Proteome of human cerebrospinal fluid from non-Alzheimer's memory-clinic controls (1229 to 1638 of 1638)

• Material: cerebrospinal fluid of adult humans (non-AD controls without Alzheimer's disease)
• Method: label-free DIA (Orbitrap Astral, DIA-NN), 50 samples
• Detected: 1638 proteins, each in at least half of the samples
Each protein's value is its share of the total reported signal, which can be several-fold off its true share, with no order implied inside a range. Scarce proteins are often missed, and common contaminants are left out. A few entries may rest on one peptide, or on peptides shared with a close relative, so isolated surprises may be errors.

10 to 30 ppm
• Putative uncharacterized protein ENSP00000380674 (A8MTW9)
• ABCD3
• ACTN4
• ADAM15
• ADAM9
• ADAMTS2
• ADAMTS8
• ADGRG1
• AK1
• ALOXE3
• ANXA1
• B3GAT3
• B3GNT8
• BACE1
• BOC
• C11orf87
• CA10
• CACNA2D3
• CAMK2G
• CBLN2
• CD300A
• CD84
• CDH18
• CDH20
• CDH22
• CEND1
• CFP
• CHID1
• CLIC1
• CNDP2
• CNTNAP5
• COL28A1
• COL5A1
• CPA4
• CPLX2
• CPM
• CRB2
• CRISPLD1
• CSF2RA
• CST1
• CXADR
• DARS2
• DBH
• DDB1
• DMKN
• DPT
• DPYSL2
• DTD1
• ECHS1
• EMILIN3
• ENPP4
• ERP44
• EXT2
• F13A1
• F7
• FAH
• FAM234B
• FAM3A
• FASN
• FAT1
• FBLL1
• FCN3
• FGFBP2
• FKRP
• FLNB
• FTL
• G3BP1
• GABARAPL2
• GAL3ST4
• GALC
• GALNS
• GALNT16
• GAP43
• GBA1
• GDI2
• GINM1
• GLB1
• GLOD4
• GLRX
• GRB2
• HAGH
• HAPLN2
• HK1
• HLA-DRA
• HLA-DRB1
• HNRNPA2B1
• HYAL1
• ICAM1
• IDH2
• IGF1
• IGHV3OR16-10
• IGHV4-4
• IGLV1-36
• ITGB1
• ITGB6
• ITPR3
• KCTD12
• KITLG
• LAMA4
• LDLRAD3
• LILRB4
• LINGO3
• LMNA
• LRFN2
• LRP1B
• LRRN1
• LTA4H
• MAN1B1
• MAN2B1
• MARCO
• MASP2
• MENT
• MFRP
• MOXD1
• MUC5AC
• MXRA7
• MYCBPAP
• MYRF
• NCCRP1
• NCR3LG1
• NECTIN2
• NGFR
• NRGN
• NUDC
• NUDT5
• PBXIP1
• PC
• PCSK2
• PDGFD
• PDIA4
• PFN2
• PGLS
• PLEKHB1
• PMCH
• PNP
• PPT1
• PRDX3
• PRPF8
• PRRT1
• PRSS23
• PSMA3
• PSMA4
• PSMA5
• PSMB6
• PTK7
• PTPRM
• RAD23B
• RAN
• RBP3
• REG1A
• RNH1
• ROBO4
• ROR1
• RPS9
• S100A11
• S1PR1
• SAA1
• SCGB1D2
• SCRN1
• SECTM1
• SEMA3A
• SEMA3C
• SEMA3F
• SERPINB1
• SERPINB7
• SFTPD
• SHISA4
• SHISA7
• SLC39A12
• SLITRK3
• SNRNP200
• SPEG
• SPRING1
• SPRN
• ST13/ST13P4
• ST6GALNAC1
• STX7
• SUPT5H
• TAGLN3
• TAX1BP1
• THSD4
• TKT
• TKTL2
• TMED4
• TMED7
• TMEFF2
• TMEM132E
• TNFSF12
• TPBG
• TUBB4B
• UBA1
• UBE2N
• ULBP2
• UNC5D
• VAPA
• VNN1
• VWA1
• XDH
• YWHAH
• ZG16B
• ZP2

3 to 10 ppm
• A4GALT
• ACP2
• ACP3
• ACTN1
• ACYP1
• ADAMTS3
• ADAMTSL3
• ADCYAP1R1
• AFP
• AKR1A1
• AKR1B1
• ALDH9A1
• AMY2B
• ANGPTL1
• ANGPTL4
• AP1B1
• ARHGDIA
• ARMH4
• ARSB
• ATP1B2
• B3GNT9
• B4GALNT4
• BLVRB
• BMP7
• C4BPB
• CACYBP
• CALB2
• CALCA
• CAPG
• CAPN1
• CAPZA1
• CD276
• CHST6
• CKMT1A
• CLTC
• CNTN5
• COL21A1
• COL4A1
• COPB2
• CORO1A
• CPAMD8
• CPXM1
• CRYM
• CTSA
• CTSV
• CXCL12
• CYSTM1
• DCHS1
• DDAH2
• DKK2
• DMBT1
• DPP10
• DPP3
• EEF1G
• ELN
• ENTPD6
• EPHA6
• ERBB4
• ESM1
• FDPS
• FKBP3
• FLRT1
• FREM2
• FZD9
• GALNT17
• GP1BA
• GPM6A
• GREM1
• GXYLT1
• H1-4
• HDHD2
• HEBP2
• HMCN1
• HNRNPU
• HPCAL1/NCALD/HPCA
• HS6ST1
• IDE
• IGFBP1
• IGHV1-24
• IGLV4-60
• ITGB2
• JAG1
• LAYN
• LDHAL6B
• LGMN
• LILRB1
• LMLN
• LOXL1
• LRIG2
• LRP8
• LTBP3
• MAPT
• MARCKSL1
• MAT2A
• MATN3
• MB
• MDK
• ME1
• MFAP5
• MPI
• MS4A14
• MTPN
• MUC19
• MYH9
• MYL6
• NEDD8
• NETO1
• NHLRC3
• NLGN4X
• NME3
• NOMO3/NOMO1/NOMO2
• NOTCH1
• NSF
• NTNG2
• OLFML1
• OTUB1
• PCDH19
• PGD
• PLBD1
• PODN
• POSTN
• PPBP
• PPP5C
• PRB2
• PREP
• PRL
• PRR4
• PRRT2
• PSMB2
• PSMB4
• PTPRU
• RCN2
• RGN
• RPS4X
• S100B
• SBSPON
• SCN1B
• SCUBE1
• SDCBP
• SDR9C7
• SERPINB13
• SERPINB2
• SERPINB8
• SERPINE1
• SF3A1
• SFRP1
• SGSH
• SHH
• SIL1
• SMPD1
• SNCG
• SPINK5
• SPINK6
• SPPL2A
• SSR4
• STK17A
• STX12
• SUMF2
• SUMO3/SUMO2/SUMO4
• SYN1
• SYT3
• TAFA1
• TGFB2
• TMEM108
• TMEM59
• TMPRSS5
• TNFRSF1B
• TOLLIP
• TPT1
• TUBB2A
• TXNRD1
• TYMP
• UBE2L3
• UBQLN2
• VAT1
• VCP
• VIP
• VLDLR
• VWA7
• XYLT2

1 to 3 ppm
• ADIRF
• BMP6
• CAND1
• CETP
• CLUL1
• CYRIB
• DYNC1LI2
• EPHB3
• GPR180
• HLA-B
• IGLC7
• OSMR
• PAFAH1B2
• PRB4
• PTPRC
• PXDN
• RAB10
• RNASE7
• RNF150
• SELPLG
• SIGLEC9
• SLC12A2
• SLC6A11
• SNX12
• STC1
• TNFRSF14
• TNFSF13B

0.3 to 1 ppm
• LUZP2
• NMB